Title: Paox (Peroxisomal N(1)-acetyl-spermine/spermidine oxidase), Mus musculus [Q8C0L6]

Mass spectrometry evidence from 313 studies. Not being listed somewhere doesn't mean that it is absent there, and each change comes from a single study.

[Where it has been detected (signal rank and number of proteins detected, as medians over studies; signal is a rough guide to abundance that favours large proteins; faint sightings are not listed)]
- late 2-cell embryo [#54 of 5200 (2 studies, 45 to 63)]
- late 1-cell embryo [#56 of 5200 (2 studies, 44 to 68)]
- MII oocytes [#71 of 3800 (4 studies, 49 to 100)]
- germinal vesicle oocytes [#78 of 3800 (2 studies, 57 to 100)]
- morula [#84 of 2400 (4 studies, 64 to 340)]
- full-grown oocytes [#98 of 3200 (2 studies, 87 to 110)]
- 4-cell embryo [#72 of 1700 (4 studies, 57 to 94)]
- 8-cell embryo [#78 of 1900 (4 studies, 60 to 95)]
- oocytes and preimplantation embryos [#97 of 2600 (1 study)]
- 1-cell embryo [#95 of 2000 (2 studies, 93 to 97)]
- 2-cell embryo [#96 of 1800 (2 studies, 90 to 100)]
- metaphase II oocytes [#96 of 1600 (1 study)]
- oocytes [#130 of 2000 (8 studies, middle half 91 to 260)]
- mini-oocytes [#280 of 6000 (1 study)]
- blastocyst [#230 of 4200 (5 studies, 170 to 1600)]
- splenic red pulp macrophages [#1000 of 6400 (1 study)]
- marginal zone B cells [#930 of 4900 (1 study)]
- splenic marginal zone B cells [#940 of 4900 (1 study)]
- cortex [#1100 of 6700 (1 study)]
- gonadal adipose tissue [#1300 of 6400 (1 study)]
- small cell lung cancer cells [#1300 of 5700 (1 study)]
- bone marrow [#1600 of 7600 (2 studies, 690 to 2400)]
- LM3 cells [#1400 of 5800 (1 study)]
- embryo [#1400 of 5400 (2 studies, 100 to 2700)]
- pancreatic cancer organoids [#1400 of 5100 (1 study)]
- large intestine [#1700 of 7300 (1 study)]
- preosteoclasts [#1500 of 5600 (1 study)]
- bone marrow inflammatory monocytes [#1700 of 6700 (1 study)]
- dorsal root ganglion macrophages [#930 of 1900 (1 study)]
- pluripotent stem cells [#1800 of 7000 (1 study)]
- iKras PDAC cells [#1600 of 5100 (1 study)]
- subcutaneous white adipose tissue [#1800 of 6100 (3 studies, 1200 to 2300)]
- hematopoietic progenitor cells [#1900 of 6600 (1 study)]
- midbrain [#1600 of 5100 (1 study)]
- epididymal white adipose tissue [#1900 of 6700 (2 studies, 1900 to 2000)]
- monocytic MDSCs [#1000 of 1900 (1 study)]
- cultured microglia [#2000 of 7000 (1 study)]
- spinal cord macrophages [#2200 of 8400 (1 study)]
- microglia [#1900 of 6300 (7 studies, 1300 to 3300)]
- pancreas [#2100 of 7000 (3 studies, 1700 to 2200)]
- small intestine epithelium [#1800 of 4900 (1 study)]
- paw skin [#2100 of 6900 (2 studies, 1700 to 2500)]
- stomach [#2200 of 7700 (3 studies, 1600 to 2700)]
- cancer-associated fibroblasts [#1900 of 5500 (1 study)]
- jejunum [#2300 of 7600 (2 studies, 1800 to 2700)]
- adipose tissue [#2100 of 6500 (1 study)]
- CGR8 cells [#2000 of 6000 (1 study)]
- ovary [#2200 of 6900 (2 studies, 1500 to 2900)]
- lineage-negative bone marrow cells [#1700 of 4000 (1 study)]
- pancreatic epithelial cells [#2000 of 5400 (1 study)]
- intestine [#2000 of 5300 (2 studies, 930 to 3100)]
- blood progenitor cells [#2600 of 8300 (1 study)]
- γδT17 cells [#2200 of 6100 (1 study)]
- AML cells [#2100 of 5600 (1 study)]
- spleen [#2500 of 7500 (9 studies, middle half 1900 to 2900)]
- cytotoxic T cells [#2300 of 6600 (5 studies, 2000 to 4200)]
- subcutaneous adipose tissue [#2300 of 6200 (2 studies, 1900 to 2700)]
- lung adenocarcinoma cells [#2200 of 5500 (1 study)]
- BV-2 cells [#2500 of 7100 (2 studies, 2100 to 2900)]
- neuroblastoma tumor [#2700 of 8200 (2 studies, 2300 to 3100)]
- intestinal organoids [#2200 of 5300 (2 studies, 1700 to 2700)]
- thymus [#2700 of 7800 (3 studies, 1700 to 3800)]
- peritoneal macrophages [#2500 of 6800 (1 study)]
- T-cell blasts [#2000 of 4100 (1 study)]
- cortical neurons [#2900 of 8600 (1 study)]
- proximal colon [#2400 of 5900 (1 study)]
- bone marrow neutrophils [#2000 of 4000 (3 studies, 1800 to 2000)]
- bone marrow-derived macrophages [#2400 of 6200 (8 studies, middle half 2100 to 2900)]
- aorta [#2200 of 4800 (1 study)]
- forearm bone [#2500 of 6400 (1 study)]
- saliva [#1600 of 2700 (1 study)]
- pancreatic cancer cells [#2700 of 7100 (1 study)]
- visceral adipose tissue [#2600 of 6300 (2 studies, 2200 to 3000)]
- Ba/F3 cells [#2400 of 5300 (2 studies, 1800 to 2900)]
- ileum [#2600 of 6100 (1 study)]
- pelvis [#2600 of 6100 (1 study)]
- femur [#2600 of 6200 (1 study)]
- T cells [#2700 of 6800 (2 studies, 2500 to 2900)]
- colon [#2900 of 7500 (5 studies, 2400 to 4100)]
- embryo head [#2800 of 7400 (1 study)]
- soleus muscle [#2300 of 4800 (3 studies, 990 to 2600)]
- gastrocnemius muscle [#2200 of 4300 (2 studies, 1500 to 3000)]
- small intestine [#2600 of 6000 (2 studies, 1200 to 4000)]
- distal colon [#2600 of 6000 (1 study)]
- Hoxb8 progenitor cells [#2400 of 4800 (1 study)]
- Th2 cells [#2900 of 7200 (2 studies, 2200 to 3700)]
- CD4+ T cells [#2800 of 6600 (6 studies, 1900 to 4500)]
- testis [#3200 of 8400 (3 studies, 1700 to 4500)]
- cerebral cortex [#2900 of 6900 (6 studies, 2300 to 3900)]
- hypothalamus [#2800 of 6200 (4 studies, 2100 to 3400)]
- sciatic nerve [#2700 of 5500 (6 studies, 2000 to 3000)]
- cerebrospinal fluid [#1900 of 2800 (1 study)]
- thoracic aorta [#3200 of 7900 (1 study)]
- spermatogonia [#2800 of 5900 (2 studies, 2600 to 2900)]
- lung neutrophils [#2300 of 4200 (1 study)]
- gastruloids [#2600 of 5000 (1 study)]
- calvaria [#2500 of 4600 (1 study)]
- head [#2800 of 5800 (1 study)]
- heart [#2700 of 5300 (4 studies, 2500 to 3900)]
- lymph node T cells [#3100 of 7000 (1 study)]
- macrophages [#2700 of 5500 (2 studies, 2700 to 2800)]
- nucleus accumbens [#2700 of 5400 (1 study)]
- somites [#3200 of 7500 (1 study)]
- nucleus pulposus [#2400 of 4300 (1 study)]
- glomeruli [#3700 of 9700 (1 study)]
- colon (Mus musculus with Citrobacter rodentium) [#2600 of 4700 (1 study)]
- thalamus [#3600 of 8800 (1 study)]
- submandibular gland [#2400 of 3900 (1 study)]
- immortalized bone marrow-derived macrophages [#2600 of 4600 (2 studies, 2300 to 2900)]
- anterior presomitic mesoderm [#3300 of 7500 (1 study)]
- posterior presomitic mesoderm [#3300 of 7400 (1 study)]
- forebrain [#3400 of 7600 (1 study)]
- CD8+ T cells [#3200 of 6800 (10 studies, middle half 2900 to 4000)]
- retinal progenitor cells [#2700 of 4700 (1 study)]
- spleen B cells [#2900 of 5300 (1 study)]
- brown adipose tissue [#2900 of 5600 (6 studies, 1500 to 4200)]
- bone marrow monocytes [#2500 of 4100 (1 study)]
- MIN6 cells [#3600 of 8300 (1 study)]
- blood myeloid cells [#3100 of 6000 (1 study)]
- leukemia stem cells [#3100 of 6100 (2 studies, 2000 to 4300)]
- kidney [#3100 of 6000 (15 studies, middle half 3000 to 3600)]
- sublingual gland [#2500 of 3900 (1 study)]
- skeletal muscle [#2600 of 4200 (4 studies, 1800 to 3400)]
- cerebellum [#3200 of 6000 (1 study)]
- diaphragm [#3200 of 6100 (1 study)]
- quadriceps muscle [#2800 of 4700 (2 studies, 2400 to 3300)]
- activated CD4+ T cells [#2800 of 4600 (2 studies, 2700 to 2900)]
- hippocampus [#3100 of 5800 (16 studies, middle half 2700 to 3700)]
- brain [#3400 of 6700 (19 studies, middle half 2900 to 4000)]
- embryonic stem cells [#3000 of 5200 (17 studies, middle half 2600 to 3400)]
- kidney medullary cells [#2700 of 4200 (1 study)]
- LLC cells [#3200 of 5500 (1 study)]
- retina [#3700 of 7300 (1 study)]
- C2C12 cells [#3700 of 7200 (1 study)]
- skin fibroblasts [#3200 of 5400 (1 study)]
- mammary xenograft tumor (Homo sapiens with Mus musculus) [#4000 of 8100 (1 study)]
- B cells [#3700 of 6800 (2 studies, 2600 to 4800)]
- lung [#3700 of 6600 (11 studies, middle half 2200 to 3800)]
- neocortex [#3300 of 5100 (1 study)]
- embryonic cerebral cortex [#3600 of 6200 (2 studies, 2400 to 4800)]
- fibroblasts [#4100 of 7900 (1 study)]
- striatum [#3700 of 6500 (4 studies, 1800 to 4600)]
- Paneth cells (Mus musculus with Salmonella enterica) [#3100 of 4600 (1 study)]
- brain endothelial cells [#4000 of 7200 (1 study)]
- mIMCD3 cells [#3500 of 5400 (1 study)]
- pancreatic islets [#4300 of 8400 (3 studies, 3700 to 5500)]
- J774A.1 cells [#3600 of 5900 (1 study)]
- Th17 cells [#3700 of 6000 (1 study)]
- colon epithelial cells [#3300 of 4700 (3 studies, 2000 to 3900)]
- IMG microglial cells [#4200 of 7700 (2 studies)]
- dorsal root ganglion [#4500 of 8800 (2 studies, 4400 to 4600)]
- primary neurons [#4600 of 9200 (1 study)]
- liver [#4100 of 7100 (15 studies, middle half 3600 to 4500)]
- immortalized macrophages [#3400 of 4900 (1 study)]
- gonadal white adipocytes [#4300 of 7600 (1 study)]
- cardiac outflow tract [#3900 of 6200 (1 study)]
- podocytes [#4300 of 7400 (1 study)]
- spermatocytes [#4200 of 7000 (1 study)]
- prefrontal cortex [#4000 of 6300 (2 studies, 3700 to 4300)]
- embryonic fibroblasts [#4300 of 7300 (4 studies, 4200 to 4400)]
- spinal cord stem cell cultures [#4500 of 7700 (1 study)]
- MH22a cells [#4100 of 6300 (1 study)]
- kidney glomerulus [#4900 of 8800 (1 study)]
- lung tumor [#3900 of 5500 (1 study)]
- astrocytes [#4300 of 6800 (2 studies)]
- lung fibroblasts [#4400 of 7100 (1 study)]
- round spermatids [#4400 of 7000 (1 study)]
- intestinal epithelial cells [#4600 of 7300 (1 study)]
- N9 microglia [#4400 of 6300 (1 study)]
- Neuro-2a cells [#4700 of 7200 (2 studies)]
- activated B cells [#4900 of 7800 (2 studies)]
- kidney tubules [#4600 of 6600 (1 study)]
- B16-F10 cells [#5200 of 7400 (1 study)]

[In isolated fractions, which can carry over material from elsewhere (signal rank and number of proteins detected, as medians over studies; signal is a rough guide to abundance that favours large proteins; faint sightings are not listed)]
- bone marrow, membranes [#1300 of 8900 (1 study)]
- bone marrow, cytoplasm [#1200 of 7300 (1 study)]
- mesothelial cells, membranes [#1200 of 6000 (1 study)]
- bone marrow neutrophils, neutrophil extracellular traps [#1300 of 4600 (1 study)]

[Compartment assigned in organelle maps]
- cytoplasm [liver]

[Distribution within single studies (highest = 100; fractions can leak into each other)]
- 8-cell embryo 100, metaphase II oocytes 96, 4-cell embryo 95, morula 92, down to blastocyst 43
- 4-cell embryo 100, morula 93, late 2-cell embryo 86, MII oocytes 84, down to blastocyst 27
- spleen 100, bone marrow 76, gonadal adipose tissue 50, subcutaneous white adipose tissue 50, down to heart 14
- paw skin 100, sciatic nerve 79, dorsal spinal cord 65, dorsal root ganglion 43
- fractions of neural stem cells: cytosol 100, whole 54, nucleus 16
- fractions of 4T1 cells: motile vesicles 100, large extracellular vesicles 54, 2800 g pellet 39, small extracellular vesicles 38, down to blebbisomes 27

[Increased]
- anti-IgM (40 h) vs naive, in B cells purified from lymph nodes of adult C57BL/6 mice: 2.2× (n=3)
- anti-IgM + anti-CD40 (40 h) vs naive, in B cells purified from lymph nodes of adult C57BL/6 mice: 2.2× (n=3)
- anti-IgM + anti-CD40 + IL-4 (40 h) vs naive, in B cells purified from lymph nodes of adult C57BL/6 mice: 2.9× (n=3)
- anti-IgM + IL-4 (40 h) vs naive, in B cells purified from lymph nodes of adult C57BL/6 mice: 2.8× (n=3)
- Zbed6 knockout vs wild type, in C2C12 mouse myoblast cells: 1.9×
- epiblast-like cells (48 h differentiation) vs naive embryonic stem cells, both wild type, in epiblast-like cells differentiated for 48 h from mouse J1 embryonic stem cells vs naive mouse J1 embryonic stem cells cultured in 2i/LIF: 1.5× (n=3)
- medium from Atg7 knockout adipocytes vs medium from wild type adipocytes, both on high-fat diet, in medium conditioned for 24 h by gonadal white adipose tissue adipocytes from high-fat-diet-fed mice: 1.9× (n=4)
- CDAHFD vs regular chow, in liver of mice: 1.6× (n=6)
- advanced NASH (fibrotic) vs normal, in liver of mice: 3.4× (n=8)
- hepatocyte-specific Atg7 knockout vs control, in cytoplasmic fraction of livers from 3-month-old C57BL/6 mice: 2.5×
- fast food-mimicking diet vs low-fat diet, both at 22 °C for 24 weeks, in liver of adult male mice: 1.8× (n=6)
- high-fat diet vs normal chow diet, in liver of mice: 1.5× (n=8)
- postnatal day 5 vs day 2, in oocytes isolated from mouse ovaries: 2.4× (n=6)
- postnatal day 15 vs day 10, in oocytes isolated from mouse ovaries: 1.6× (n=6)
- beta-cell Vps41 knockout vs floxed control, in pancreatic islets of female mice: 1.8× (n=3)

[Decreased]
- LPS + IL-4 stimulation vs naive, in primary B cells from mouse lymph nodes, activated in culture: 7.8× (n=3)
- blastocyst vs full-grown oocyte, in blastocysts from C57BL/6J female x PWK/PhJ male mice, cultured in vitro from 8-cell embryos vs full-grown oocytes of C57BL/6J female mice: 9× (n=2)
- Compound 27 Elovl1 inhibitor (7 days) vs vehicle, in membrane fraction of bone marrow cells from INR leukemic mice co-cultured with bone marrow endothelial cells: 2× (n=3)
- CYLD-deficient vs wild-type, day 3 of reprogramming, in mouse embryonic fibroblasts and early iPSC colonies during reprogramming with Yamanaka factors: 2× (n=3)
- CYLD-deficient vs wild-type, day 4 of reprogramming, in mouse embryonic fibroblasts and early iPSC colonies during reprogramming with Yamanaka factors: 2.3× (n=3)
- serum/LIF steady state vs 2iL ground state, in mouse E14Tg2a embryonic stem cells: 2.2× (n=3)
- epiblast-like stem cells (72 h) vs 2iL ground state, in mouse E14Tg2a embryonic stem cells: 1.8× (n=3)
- 2iL to serum/LIF for 1 day vs 2iL, in mouse E14Tg2a embryonic stem cells: 1.6× (n=3)
- 2iL to serum/LIF for 3 days vs 2iL, in mouse E14Tg2a embryonic stem cells: 2.3× (n=3)
- Ctu1 knockout vs control, both DMSO, in mouse EPP2 pancreatic cancer cells with doxycycline-induced Cas9: 1.6× (n=5)
- Elp3 knockout vs control, both DMSO, in mouse EPP2 pancreatic cancer cells with doxycycline-induced Cas9: 1.6× (n=5)
- day 4 neutrophils vs day 0 progenitors, control cells, in neutrophils differentiated from mouse Hoxb8 cells for 4 days vs mouse Hoxb8 cell-derived progenitors, before differentiation: 3.5× (n=3)
- LPS (24 h) vs untreated, in wild type cells, in immortalized adult-derived mouse microglial (IMG) cells: 1.6× (n=3)
- LPS (6 h) vs untreated, in immortalized mouse macrophages (wild type): 2.6× (n=3)
- LPS (24 h) vs untreated, in immortalized mouse macrophages (wild type): 4.5× (n=3)
- LPS (6 h) vs untreated, in MARCKS knockout cells, in immortalized mouse macrophages with CRISPR MARCKS knockout: 2.7× (n=3)
- LPS (24 h) vs untreated, in MARCKS knockout cells, in immortalized mouse macrophages with CRISPR MARCKS knockout: 4.3× (n=3)
- wild-type Citrobacter rodentium infection vs uninfected, in intestinal epithelial cells isolated from the colon of mice: 1.3× (n=2)
- differentiated enterocyte-like state (Wnt inhibition with IWP-2) vs crypt-like state (Wnt stimulation with CHIR99021), in mini-gut organoids grown from mouse Lgr5+ intestinal stem cells in Matrigel: 1.8× (n=3)
- differentiated (Wnt inhibition, IWP-2) vs crypt-like (Wnt stimulation, CHIR99021), in mini-gut organoids grown in Matrigel from mouse Lgr5+ intestinal stem cells: 1.7× (n=3)
- 4 weeks vs 1 week of age, in liver of C57BL/6J mice: quantified only in 1 week (n=10)
- lanifibranor (30 mg/kg, 21 days) vs vehicle, in liver of female Lal-/- (lysosomal acid lipase-deficient) mice: 1.6× (n=4)
- IgE and IL-4 vs untreated, in cultured primary mouse mast cells: 2× (n=4)
- IgE and IL-33 vs untreated, in cultured primary mouse mast cells: 2× (n=4)
- IL-4 and IL-33 vs untreated, in cultured primary mouse mast cells: 2.2× (n=4)
- IgE, IL-4 and IL-33 vs untreated, in cultured primary mouse mast cells: 1.8× (n=4)
- low arginine vs normal arginine medium, both with DMSO, in mouse MBEC4 brain microvascular endothelial cells: 1.5× (n=3)
- low arginine vs normal arginine medium, both with GCN2iB, in mouse MBEC4 brain microvascular endothelial cells: 1.6× (n=3)
- 4F mini-oocytes (day 21) vs in vivo fully grown oocytes, in oocyte-like cells (mini-oocytes) induced in culture from mouse embryonic stem cells vs fully grown oocytes collected from ovaries of mice: 4.1× (n=3)
- 8F mini-oocytes (day 21) vs in vivo fully grown oocytes, in oocyte-like cells (mini-oocytes) induced in culture from mouse embryonic stem cells vs fully grown oocytes collected from ovaries of mice: 3× (n=3)
- RANKL vs no RANKL, both with M-CSF and arginine, in preosteoclasts derived from mouse bone marrow cells cultured with M-CSF: 1.6× (n=4)
- hypoxia vs normoxia, wild type, in murine T cells: 1.8× (n=4)

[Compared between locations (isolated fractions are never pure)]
- MoVes vs small EVs, in extracellular vesicles from mouse 4T1 breast cancer cells: 3× higher (n=3)
- MoVes vs large EVs, in extracellular vesicles from mouse 4T1 breast cancer cells: 1.6× higher (n=3)
- dorsal spinal cord vs dorsal root ganglia, in Mus musculus: 1.5× higher (n=6)
- RFP-positive vs reporter-negative cells, in FACS-sorted cells from mouse embryonic stem cell-derived gastruloids: 1.8× higher (n=3)
- kidney vs liver, ZT4, in Mus musculus nuclear extract: 5.5× higher (n=3)
- kidney vs liver, ZT7, in Mus musculus nuclear extract: 4.7× higher (n=3)
- kidney vs liver, ZT10, in Mus musculus nuclear extract: 5.2× higher (n=3)
- liver vs brain, in Mus musculus: 1.6× lower (n=2)
- lung vs liver, ZT7, in Mus musculus nuclear extract: 6.1× higher (n=3)
- lung vs liver, ZT10, in Mus musculus nuclear extract: 2.2× higher (n=3)
- nucleus vs whole cell input, in mouse neural stem cells: 3.3× lower (n=4)
- nucleus vs cytosol, in mouse neural stem cells: 6.1× lower (n=4)